# PF3D7_0626000 – Uncharacterized protein in Plasmodium falciparum

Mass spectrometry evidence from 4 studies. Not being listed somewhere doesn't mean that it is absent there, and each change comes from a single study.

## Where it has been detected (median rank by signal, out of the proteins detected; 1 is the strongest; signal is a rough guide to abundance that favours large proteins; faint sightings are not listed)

- cultured cells (Plasmodium falciparum with Homo sapiens)  rank 560 of 2500 (1 study)
- asexual blood stage (Plasmodium falciparum with Homo sapiens)  rank 1800 of 5900 (1 study)
- cultured cells  rank 1800 of 3800 (2 studies, 790 to 2800)
- gametocytes  rank 2100 of 4700 (1 study)